== ZMO1497, Amino acid permease-associated region, Zymomonas mobilis ==

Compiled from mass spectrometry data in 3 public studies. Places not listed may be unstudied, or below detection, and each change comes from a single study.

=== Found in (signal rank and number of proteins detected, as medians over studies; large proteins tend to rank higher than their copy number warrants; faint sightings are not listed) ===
- cultured cells  no. 1100 of 1700 (1 study)

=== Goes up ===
- Zymomonas mobilis ZM4 cells grown in minimal medium with glucose vs Zymomonas mobilis ZM4 cells grown in rich medium with glucose; minimal vs rich medium, anaerobic, growth phase: 2.8x (n=3)
- Zymomonas mobilis ZM4 cells grown in minimal medium with glucose vs Zymomonas mobilis ZM4 cells grown in rich medium with glucose; minimal vs rich medium, anaerobic, stationary phase: quantified only in MMG anaerobic stationary (n=3)
- anaerobic minimal-medium cultures of Zymomonas mobilis ZM4 grown on glucose; ammonium-limited shift to N2 fixation (2 h) vs ammonium-replete control at 2 h: 2.1x (n=2)

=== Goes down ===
- Zymomonas mobilis ZM4 cultures grown anaerobically; 25% hydrolysate vs minimal medium: 2.1x (n=3)
- Zymomonas mobilis ZM4 cultures grown anaerobically; 50% hydrolysate vs minimal medium: 2.5x (n=3)
- Zymomonas mobilis ZM4 cultures grown anaerobically; 100% hydrolysate vs minimal medium: 2.8x (n=3)
- Zymomonas mobilis ZM4 cultures grown anaerobically; 0.15 M isobutanol vs untreated minimal medium: 2.5x (n=4)